# Nucleoporin NUP188 (Nup188), Mus musculus

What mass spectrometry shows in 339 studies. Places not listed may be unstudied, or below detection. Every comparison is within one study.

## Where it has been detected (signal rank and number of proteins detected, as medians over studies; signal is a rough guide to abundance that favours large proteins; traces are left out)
* activated CD4+ T cells; no. 420 of 4600 (2 studies, 280 to 560)
* MIN6 cells; no. 770 of 8300 (1 study)
* B16-F10 cells; no. 750 of 7400 (1 study)
* embryo head; no. 780 of 7400 (1 study)
* naive CD4+ T cells; no. 620 of 3800 (3 studies, 620 to 1700)
* marginal zone B cells; no. 710 of 4900 (1 study)
* splenic marginal zone B cells; no. 720 of 4900 (1 study)
* ML-1 cells; no. 1000 of 7000 (1 study)
* MH22a cells; no. 970 of 6300 (1 study)
* orthotopic ovarian tumor; no. 400 of 930 (1 study)
* Th2 cells; no. 1100 of 7200 (2 studies, 960 to 1300)
* anterior presomitic mesoderm; no. 1200 of 7500 (1 study)
* somites; no. 1200 of 7500 (1 study)
* posterior presomitic mesoderm; no. 1300 of 7400 (1 study)
* hepatoma cells; no. 1400 of 8600 (1 study)
* T cells; no. 1300 of 6100 (3 studies, 840 to 2500)
* lymph node T cells; no. 1400 of 7000 (1 study)
* head; no. 1300 of 5800 (1 study)
* oocytes; no. 1200 of 4700 (2 studies, 890 to 1500)
* LLC cells; no. 1300 of 5500 (1 study)
* bone marrow-derived dendritic cells; no. 1000 of 3200 (1 study)
* B cells; no. 1500 of 6800 (2 studies, 1100 to 2000)
* gastruloids; no. 1300 of 5000 (1 study)
* leukemia stem cells; no. 1400 of 6100 (2 studies, 310 to 2600)
* CGR8 cells; no. 1500 of 6000 (1 study)
* N9 microglia; no. 1600 of 6300 (1 study)
* activated B cells; no. 1700 of 7800 (2 studies, 1700 to 1800)
* left ventricle; no. 1400 of 5100 (2 studies, 260 to 2600)
* spinal cord neural stem cells; no. 1500 of 5400 (1 study)
* fibroblasts; no. 1600 of 6400 (2 studies, 1400 to 1900)
* CD4+ T cells; no. 1800 of 7100 (7 studies, 910 to 3500)
* spermatogonia; no. 1600 of 5900 (2 studies, 1500 to 1800)
* lung fibroblasts; no. 1800 of 7100 (1 study)
* sperm; no. 1500 of 4600 (2 studies, 1000 to 2000)
* retinal progenitor cells; no. 1500 of 4700 (1 study)
* fetal liver HSPCs; no. 1300 of 3300 (1 study)
* Th17 cells; no. 1500 of 4600 (2 studies, 840 to 2200)
* BV-2 cells; no. 1800 of 6200 (3 studies, 1400 to 3000)
* subcutaneous adipose tissue; no. 2100 of 8700 (1 study)
* spermatocytes; no. 1900 of 7000 (1 study)
* Neuro-2a cells; no. 1900 of 7200 (2 studies, 1700 to 2200)
* NSC-34 cells; no. 1800 of 6300 (1 study)
* immortalized macrophages; no. 1600 of 4900 (1 study)
* glomeruli; no. 2200 of 9700 (1 study)
* blood progenitor cells; no. 2100 of 8300 (1 study)
* muscle satellite cells; no. 1200 of 2700 (1 study)
* kidney medullary cells; no. 1500 of 4200 (1 study)
* colon epithelium (Mus musculus with Citrobacter rodentium); no. 1800 of 6300 (1 study)
* embryonic stem cells; no. 1600 of 5000 (23 studies, middle half 1200 to 2300)
* forebrain; no. 2000 of 7600 (1 study)
* cytotoxic T cells; no. 1900 of 6600 (5 studies, 1700 to 2000)
* podocytes; no. 2000 of 7400 (1 study)
* visceral adipose tissue; no. 2200 of 8700 (1 study)
* primary myoblasts; no. 1700 of 5000 (2 studies, 1600 to 1800)
* spleen B cells; no. 1800 of 5900 (2 studies)
* activated splenocytes; no. 1700 of 5000 (1 study)
* mIMCD-3 cells; no. 1800 of 5100 (2 studies, 1600 to 1900)
* Ba/F3 cells; no. 1800 of 4900 (3 studies, 1500 to 2100)
* brain endothelial cells; no. 2000 of 6400 (2 studies, 1500 to 2600)
* B16 cells; no. 1900 of 5600 (1 study)
* AML cells; no. 1900 of 5600 (1 study)
* spinal cord stem cell cultures; no. 1800 of 4900 (1 study)
* embryonic fibroblasts; no. 2100 of 6400 (17 studies, middle half 1800 to 2400)
* bone marrow neutrophils; no. 1600 of 3800 (2 studies, 1100 to 2100)
* embryo; no. 1900 of 5400 (2 studies, 1200 to 2700)
* cortical astrocytes; no. 2200 of 6500 (1 study)
* bone marrow inflammatory monocytes; no. 2200 of 6700 (1 study)
* neural stem cells; no. 2200 of 6500 (2 studies, 1800 to 2600)
* preosteoclasts; no. 2000 of 5600 (1 study)
* naive CD8+ T cells; no. 1900 of 4700 (2 studies, 1800 to 1900)
* cardiac outflow tract; no. 2200 of 6200 (1 study)
* induced regulatory T cells; no. 1700 of 3800 (1 study)
* iKras PDAC cells; no. 2000 of 5100 (1 study)
* spinal cord macrophages; no. 2600 of 8400 (1 study)
* bone marrow pro/pre-B cells; no. 1800 of 4200 (1 study)
* LM3 cells; no. 2200 of 5800 (1 study)
* CD8+ T cells; no. 2400 of 6800 (10 studies, middle half 1600 to 3000)
* E0771 cells; no. 2200 of 6000 (1 study)
* neural progenitor cells; no. 2000 of 4600 (2 studies, 1600 to 2300)
* blood myeloid cells; no. 2300 of 6000 (1 study)
* round spermatids; no. 2300 of 6100 (2 studies, 1600 to 3000)
* neocortex; no. 2100 of 5100 (1 study)
* MutuDC cells; no. 2400 of 6400 (1 study)
* striatum; no. 2600 of 7800 (3 studies, 1400 to 3300)
* immortalized bone marrow-derived macrophages; no. 2100 of 5100 (3 studies, 2100 to 2500)
* embryonic cerebral cortex; no. 2400 of 6200 (2 studies, 1900 to 2900)
* colon epithelial cells; no. 2300 of 5800 (4 studies, 1700 to 2500)
* bone marrow-derived macrophages; no. 2500 of 6400 (4 studies, 2000 to 4200)
* cerebral microvessels; no. 1500 of 2300 (1 study)
* MEF cells; no. 2200 of 5100 (1 study)
* IMG microglial cells; no. 2800 of 7700 (2 studies, 2700 to 2800)
* lung neutrophils; no. 2000 of 4200 (1 study)
* intestinal organoids; no. 2300 of 5300 (2 studies, 1700 to 2900)
* cortical neurons (Mus musculus with West Nile virus); no. 2200 of 4800 (1 study)
* lung adenocarcinoma cells; no. 2400 of 5500 (1 study)
* colon (Mus musculus with Citrobacter rodentium); no. 2200 of 4700 (1 study)
* granulosa cells; no. 1800 of 3200 (1 study)
* Hoxb8 progenitor cells; no. 2200 of 4800 (1 study)
* Hepa 1-6 cells; no. 2800 of 7800 (1 study)
* spleen; no. 2900 of 7800 (8 studies, middle half 2400 to 3500)
* RAW264.7 cells; no. 2400 of 5300 (3 studies, 2000 to 3000)
* CLU177 cells; no. 2100 of 4100 (1 study)
* BMA3.1A7 cells; no. 2500 of 5500 (1 study)
* J774A.1 cells; no. 2600 of 5900 (1 study)
* intestine; no. 3000 of 7800 (2 studies, 2000 to 3900)
* testis; no. 2600 of 5900 (7 studies, 400 to 2800)
* AML12 cells; no. 2500 of 5600 (2 studies, 1900 to 3200)
* pancreas; no. 3100 of 7900 (1 study)
* pluripotent stem cells; no. 2900 of 7000 (1 study)
* hematopoietic progenitor cells; no. 2800 of 6600 (1 study)
* alveolar macrophages; no. 2200 of 4000 (1 study)
* muscle stem cells; no. 2900 of 6900 (1 study)
* C2C12 cells; no. 2700 of 6100 (2 studies, 2200 to 3300)
* ileum; no. 2700 of 6100 (1 study)
* T-cell blasts; no. 2300 of 4100 (1 study)
* liver endothelial cells; no. 2300 of 4100 (1 study)
* skin fibroblasts; no. 2600 of 5400 (1 study)
* KP-1 cells; no. 2200 of 3600 (1 study)
* distal colon; no. 2800 of 6000 (1 study)
* ovary; no. 3000 of 6900 (2 studies, 3000 to 3100)
* bEnd.3 cells; no. 2700 of 5300 (2 studies, 2200 to 3100)
* hepatocytes; no. 3200 of 7700 (2 studies, 2900 to 3600)
* full-grown oocytes; no. 2400 of 4200 (1 study)
* osteoclasts; no. 2200 of 3400 (1 study)
* macrophages; no. 2700 of 5500 (2 studies, 2300 to 3200)
* astrocytes; no. 3000 of 6800 (2 studies, 2500 to 3600)
* gastric epithelial cells; no. 2500 of 4400 (1 study)
* thymus; no. 3300 of 7900 (2 studies, 2700 to 3900)
* NIH-3T3 cells; no. 2900 of 6200 (4 studies, 2000 to 3700)
* proximal colon; no. 2900 of 5900 (1 study)
* cortical GFP-negative cells; no. 2600 of 4700 (1 study)
* intestinal epithelial cells; no. 3300 of 7300 (1 study)
* cerebral cortex; no. 3600 of 8600 (1 study)
* preCFU-E bone marrow progenitors; no. 2600 of 4400 (1 study)
* glomerular endothelial cells; no. 2500 of 4000 (1 study)
* small intestine epithelium; no. 2700 of 4900 (1 study)
* forebrain excitatory neurons; no. 2700 of 4700 (1 study)
* microglia; no. 3200 of 6700 (6 studies, 1900 to 3900)
* Hoxb8-derived neutrophils; no. 2500 of 3900 (1 study)
* Pfa1 cells; no. 2500 of 4100 (1 study)
* kidney; no. 3300 of 6800 (7 studies, 1300 to 5000)
* kidney glomerulus; no. 3700 of 8800 (1 study)
* GT1-7 cells; no. 2600 of 4200 (1 study)
* KPK cells; no. 2400 of 3700 (1 study)
* paw skin; no. 3300 of 6900 (2 studies, 2400 to 4300)
* mini-oocytes; no. 3100 of 6000 (1 study)
* Y1 cells; no. 2400 of 3400 (1 study)
* brain; no. 3500 of 7300 (10 studies, middle half 3300 to 4000)
* colon; no. 4000 of 9400 (2 studies, 3600 to 4300)
* cortical neurons; no. 3300 of 6500 (4 studies, 1800 to 4100)
* small cell lung cancer cells; no. 3200 of 5700 (1 study)
* natural killer cells; no. 2800 of 4600 (2 studies, 2700 to 3000)
* cancer-associated fibroblasts; no. 3100 of 5500 (1 study)
* bone marrow monocytes; no. 2700 of 4100 (1 study)
* pancreatic cancer organoids; no. 3100 of 5100 (1 study)
* primary neurons; no. 4200 of 9200 (1 study)
* pancreatic islets; no. 3700 of 7200 (2 studies, 3200 to 4100)
* neural retina; no. 3400 of 6200 (2 studies, 3300 to 3600)
* forearm bone; no. 3500 of 6400 (1 study)
* liver; no. 3600 of 6800 (19 studies, middle half 3200 to 4200)
* adipose tissue; no. 3600 of 6500 (1 study)
* γδT17 cells; no. 3500 of 6100 (1 study)
* cultured microglia; no. 3700 of 7000 (1 study)
* lung tumor; no. 3200 of 5000 (2 studies, 2700 to 3600)
* lung; no. 3700 of 6600 (9 studies, middle half 3500 to 4300)
* midbrain; no. 3200 of 5100 (1 study)
* pelvis; no. 3600 of 6100 (1 study)
* tenocytes; no. 3600 of 6200 (1 study)
* Paneth cells; no. 3100 of 4600 (1 study)
* dentate gyrus; no. 3200 of 4700 (1 study)
* Paneth cells (Mus musculus with Salmonella enterica); no. 3100 of 4600 (1 study)
* hippocampus; no. 3600 of 5900 (6 studies, 670 to 5300)
* femur; no. 3700 of 6200 (1 study)
* cortex; no. 3800 of 6700 (1 study)
* bone marrow; no. 4100 of 7600 (2 studies, 3600 to 4600)
* heart; no. 3700 of 6000 (5 studies, 330 to 4200)
* pancreatic cancer cells; no. 4000 of 7100 (1 study)
* skeletal muscle; no. 4200 of 7500 (2 studies, 3400 to 5000)
* retina; no. 4000 of 6700 (4 studies, 2100 to 5200)
* splenic red pulp macrophages; no. 3900 of 6400 (1 study)
* pericytes; no. 3500 of 5000 (1 study)
* small intestine; no. 3800 of 6000 (2 studies, 3500 to 4200)
* gonadal white adipocytes; no. 4300 of 7600 (1 study)
* liver sinusoidal endothelial cells; no. 4000 of 6500 (1 study)
* stomach; no. 4400 of 7700 (3 studies, 3500 to 5200)
* cerebellum; no. 4300 of 6900 (3 studies, 2300 to 4900)
* thoracic aorta; no. 4600 of 7900 (1 study)
* peritoneal macrophages; no. 4500 of 6800 (1 study)
* large intestine; no. 4700 of 7300 (1 study)
* thalamus; no. 5200 of 8800 (1 study)
* dorsal root ganglion; no. 5700 of 8800 (2 studies, 5100 to 6200)

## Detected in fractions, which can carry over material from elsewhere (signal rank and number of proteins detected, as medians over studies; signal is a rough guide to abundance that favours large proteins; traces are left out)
* brain, pericentric heterochromatin; no. 410 of 2800 (1 study)
* embryonic stem cells, chromatin; no. 480 of 3500 (5 studies, 430 to 1700)
* early differentiated embryonic stem cells, chromatin; no. 530 of 4200 (1 study)
* epiblast stem cells, chromatin; no. 560 of 4000 (1 study)
* embryonic stem cells, nuclear extract; no. 520 of 3200 (2 studies, 400 to 650)
* pluripotent stem cells, chromatin; no. 710 of 5600 (1 study)
* liver, nuclear extract; no. 860 of 6500 (1 study)
* liver, pericentric heterochromatin; no. 500 of 2100 (1 study)
* lung, nuclear extract; no. 1000 of 7400 (1 study)
* C2C12 cells, nucleus; no. 1000 of 5800 (1 study)
* stem cells, chromatin; no. 1000 of 4600 (1 study)
* striatum, synaptosomes; no. 1400 of 7800 (1 study)
* embryonic stem cells, nucleus; no. 1200 of 5400 (2 studies, 870 to 1500)
* kidney, nuclear extract; no. 1600 of 7200 (1 study)
* bone marrow, membranes; no. 2200 of 8900 (1 study)

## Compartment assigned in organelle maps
* nucleus, including nuclear pore complex; cortical neurons
* nuclear pore complex/nuclear; primary neurons
* nucleus; liver
* nuclear chromatin; E14TG2a cells
* chromatin; E14TG2a cells

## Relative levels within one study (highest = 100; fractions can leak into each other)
* paw skin 100, dorsal root ganglion 29, dorsal spinal cord 20, sciatic nerve 14
* fractions of neural stem cells: nucleus 100, whole 57, cytosol 50
* fractions of 4T1 cells: blebbisomes 100, small extracellular vesicles 39, 2800 g pellet 38, large extracellular vesicles 32, down to motile vesicles 25

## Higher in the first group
* LPS + IL-4 stimulation vs naive — primary B cells from mouse lymph nodes, activated in culture — 1.5× (n=3)
* activated vs naive — primary B cells from mouse lymph nodes — 2.3× (n=3)
* LPS and IL-4 (24 h) vs naive — CD19+ B cells sorted from lymph nodes of adult C57BL/6 mice — 1.6× (n=3)
* anti-CD40 + IL-4 (40 h) vs naive — B cells purified from lymph nodes of adult C57BL/6 mice — 1.6× (n=3)
* anti-IgM (40 h) vs naive — B cells purified from lymph nodes of adult C57BL/6 mice — 1.9× (n=3)
* anti-IgM + anti-CD40 (40 h) vs naive — B cells purified from lymph nodes of adult C57BL/6 mice — 2.1× (n=3)
* anti-IgM + anti-CD40 + IL-4 (40 h) vs naive — B cells purified from lymph nodes of adult C57BL/6 mice — 2× (n=3)
* anti-IgM + IL-4 (40 h) vs naive — B cells purified from lymph nodes of adult C57BL/6 mice — 1.8× (n=3)
* CYLD-deficient vs wild-type, day 4 of reprogramming — mouse embryonic fibroblasts and early iPSC colonies during reprogramming with Yamanaka factors — 1.7× (n=3)
* C26 tumour-bearing cachexia vs PBS control, both vehicle-treated — liver of adult male CD2F1 mice — 1.5× (n=4)

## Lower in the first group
* differentiated enterocyte-like state (Wnt inhibition with IWP-2) vs crypt-like state (Wnt stimulation with CHIR99021) — mini-gut organoids grown from mouse Lgr5+ intestinal stem cells in Matrigel — 1.6× (n=3)
* differentiated (Wnt inhibition, IWP-2) vs crypt-like (Wnt stimulation, CHIR99021) — mini-gut organoids grown in Matrigel from mouse Lgr5+ intestinal stem cells — 1.6× (n=3)
* postnatal day 1 vs embryonic day 15.5, wild type — whole lenses of postnatal day 1 C57BL/6J mice vs whole lenses of embryonic day 15.5 C57BL/6J mice — 1.6× (n=3)
* hepatocyte Tsc1 knockout with RagA GTP vs wild type — livers of adult female mice after 24 h fasting — 1.4× (n=4)
* IgE and IL-4 vs untreated — cultured primary mouse mast cells — 1.9× (n=4)
* postnatal day 5 vs day 2 — oocytes isolated from mouse ovaries — 2.1× (n=6)
* ERK inhibitor (24 h) vs DMSO — primary myoblasts isolated from mouse gastrocnemius muscle and expanded in culture — 2.4× (n=3)

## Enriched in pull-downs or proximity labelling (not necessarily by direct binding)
* EdU pulse-chase (2 h) vs DMSO control with 2 h chase — streptavidin pull-downs of EdU-labelled DNA-bound proteins from murine polyomavirus-infected C57 mouse embryonic fibroblasts — 8.3× (n=5)
* HRP-coated E. coli phagosome labeling vs unlabeled E. coli control — phagosome lumen proximity-labeling pull-downs from immortalized mouse bone marrow-derived macrophages — 2.1× (n=3)

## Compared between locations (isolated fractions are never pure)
* brain capillary fraction vs whole brain lysate — Mus musculus — 2.4× higher (n=4)
* isolated brain endothelial cells vs full brain tissue — Mus musculus — 2.7× higher (n=4)
* nuclear extract vs cytosolic fraction — fractions of E14 mouse embryonic stem cells — 16× higher (n=2)
* kidney vs liver, ZT7 — Mus musculus nuclear extract — 1.9× lower (n=3)
* lung vs liver, ZT7 — Mus musculus nuclear extract — 2.6× lower (n=3)
* mesangial cells vs endothelial cells — Mus musculus — 1.6× lower (n=5)
* nucleus vs whole cell input — mouse neural stem cells — 1.8× higher (n=4)
* nucleus vs cytosol — mouse neural stem cells — 2× higher (n=4)
* pDC vs cDC2 — Mus musculus — 1.6× lower (n=4)
* podocytes vs endothelial cells — Mus musculus — 1.9× lower (n=5)
* TIS vs parental cell lysate — Mus musculus T-cell blasts — quantified only in CD4 T cells (n=3)

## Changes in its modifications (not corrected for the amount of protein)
* S1718 phosphorylation (Q6ZQH8): JAK2 V617F vs wild-type JAK2, both untreated — mouse Ba/F3 pro-B cells expressing JAK2 — 2.1× higher (n=4)
* S1718 phosphorylation (Q6ZQH8): ruxolitinib and EPO vs EPO alone, wild-type JAK2 — mouse Ba/F3 pro-B cells expressing JAK2 — 2.1× lower (n=4)
* S1719 phosphorylation (Q6ZQH8): BCNU and auranofin (2 h) vs untreated, both without insulin — 3T3-L1 adipocytes differentiated in culture from fibroblasts — 1.7× higher (n=4)
* S1719 phosphorylation (Q6ZQH8): BCNU and auranofin (2 h) vs untreated, both stimulated with insulin — 3T3-L1 adipocytes differentiated in culture from fibroblasts — 1.6× higher (n=4)
* S1719 phosphorylation (Q6ZQH8): insulin stimulation vs no insulin, both untreated — 3T3-L1 adipocytes differentiated in culture from fibroblasts — 2.3× higher (n=4)
* S1719 phosphorylation (Q6ZQH8): insulin (100 nM, 10 min) vs no insulin, in control cells — mouse 3T3-L1 adipocytes differentiated in culture — 1.5× higher (n=6)
* S1719 phosphorylation (Q6ZQH8): insulin (100 nM, 10 min) vs no insulin, in dexamethasone-treated cells — mouse 3T3-L1 adipocytes differentiated in culture — 1.6× higher (n=4)
* S1719 phosphorylation (Q6ZQH8): insulin (100 nM, 10 min) vs no insulin, in MPQ-treated cells — mouse 3T3-L1 adipocytes differentiated in culture — 1.6× higher (n=4)
* S1719 phosphorylation (Q6ZQH8): chronic insulin vs untreated, both insulin-stimulated — mouse 3T3-L1 adipocytes differentiated in culture — 2× lower (n=4)
* S1719 phosphorylation (Q6ZQH8): TNF vs untreated, both insulin-stimulated — mouse 3T3-L1 adipocytes differentiated in culture — 1.6× lower (n=4)
* S1719 phosphorylation (Q6ZQH8): JAK2 V617F vs wild-type JAK2, both untreated — mouse Ba/F3 pro-B cells expressing JAK2 — 1.9× higher (n=4)
* S1719 phosphorylation (Q6ZQH8): EPO vs untreated, wild-type JAK2 — mouse Ba/F3 pro-B cells expressing JAK2 — 1.5× higher (n=4)
* S1719 phosphorylation (Q6ZQH8): ruxolitinib and EPO vs EPO alone, wild-type JAK2 — mouse Ba/F3 pro-B cells expressing JAK2 — 1.9× lower (n=4)
* S1719 phosphorylation (Q6ZQH8): quizartinib (24 h) vs untreated — mouse Ba/F3 cells expressing FLT3-ITD with the insertion in the juxtamembrane domain — 2.2× lower (n=4)
* S1719 phosphorylation (Q6ZQH8): 30 min of epiblast-like cell induction vs untreated — mouse embryonic stem cells (E14TG2a) differentiated towards epiblast-like cells — 3.9× higher (n=4)
* S1719 phosphorylation (Q6ZQH8): 1 h of epiblast-like cell induction vs untreated — mouse embryonic stem cells (E14TG2a) differentiated towards epiblast-like cells — 3.8× higher (n=4)
* S1719 phosphorylation (Q6ZQH8): pilocarpine-induced status epilepticus vs mock treatment, both 4 h after, diazepam given to both — hippocampus of adult male C57BL/6N mice — 1.7× higher (n=4)
* S1719 phosphorylation (Q6ZQH8): long-acting glucagon analogue vs vehicle, chow diet — liver of mice — 1.5× higher (n=4)
* S1727 phosphorylation (Q6ZQH8): BCNU and auranofin (2 h) vs untreated, both stimulated with insulin — 3T3-L1 adipocytes differentiated in culture from fibroblasts — 2.6× higher (n=4)
* S1727 phosphorylation (Q6ZQH8): insulin stimulation vs no insulin, both untreated — 3T3-L1 adipocytes differentiated in culture from fibroblasts — 3.2× higher (n=4)
* S1727 phosphorylation (Q6ZQH8): chronic insulin vs untreated, both insulin-stimulated — mouse 3T3-L1 adipocytes differentiated in culture — 7.3× lower (n=4)
* S1727 phosphorylation (Q6ZQH8): JAK2 V617F vs wild-type JAK2, both untreated — mouse Ba/F3 pro-B cells expressing JAK2 — 1.6× higher (n=4)
* S1727 phosphorylation (Q6ZQH8): EPO vs untreated, wild-type JAK2 — mouse Ba/F3 pro-B cells expressing JAK2 — 1.8× higher (n=4)
* S1727 phosphorylation (Q6ZQH8): ruxolitinib and EPO vs EPO alone, wild-type JAK2 — mouse Ba/F3 pro-B cells expressing JAK2 — 2.7× lower (n=4)
* S1727 phosphorylation (Q6ZQH8): quizartinib (24 h) vs untreated — mouse Ba/F3 cells expressing FLT3-ITD with the insertion in the juxtamembrane domain — 2.2× lower (n=4)
* S1727 phosphorylation (Q6ZQH8): HBSS starvation (1 h) vs fed DMEM, in ULK1-re-expressing cells — ULK1/ULK2 double knockout mouse embryonic fibroblasts — 1.5× lower (n=5)
* S1727 phosphorylation (Q6ZQH8): 30 min of epiblast-like cell induction vs untreated — mouse embryonic stem cells (E14TG2a) differentiated towards epiblast-like cells — 4.9× higher (n=4)
* S1727 phosphorylation (Q6ZQH8): 1 h of epiblast-like cell induction vs untreated — mouse embryonic stem cells (E14TG2a) differentiated towards epiblast-like cells — 4.9× higher (n=4)
* S1727 phosphorylation (Q6ZQH8): 24 h of epiblast-like cell induction vs untreated — mouse embryonic stem cells (E14TG2a) differentiated towards epiblast-like cells — 2.5× higher (n=4)
* S1727 phosphorylation (Q6ZQH8): 32 °C vs 37 °C, both in 350 mOsm/l medium — quiescent primary lung fibroblasts from mice, grown to confluence in culture — 1.8× lower (n=2)
* T1515 phosphorylation (Q6ZQH8): cisplatin (5 µM, 4 h) vs untreated — mouse embryonic stem cells grown in SILAC medium — 1.6× lower (n=6)
* T1515 phosphorylation (Q6ZQH8): etoposide (0.5 µM, 4 h) vs untreated — mouse embryonic stem cells grown in SILAC medium — 2.4× lower (n=2)